## Ribose-phosphate pyrophosphokinase 1 (I79_014877), Cricetulus griseus

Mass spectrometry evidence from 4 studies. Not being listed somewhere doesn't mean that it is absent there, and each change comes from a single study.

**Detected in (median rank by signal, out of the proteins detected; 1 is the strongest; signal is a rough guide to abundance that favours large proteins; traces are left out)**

CHO-K1 cells; no. 1500 of 4400 (3 studies, 1300 to 3000)
CHO-K1GS cells; no. 1900 of 4700 (1 study)

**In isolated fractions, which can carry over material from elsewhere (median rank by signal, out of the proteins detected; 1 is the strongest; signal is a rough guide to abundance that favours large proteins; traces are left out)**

CHO cells, subcellular fractions pooled; no. 1000 of 4600 (1 study)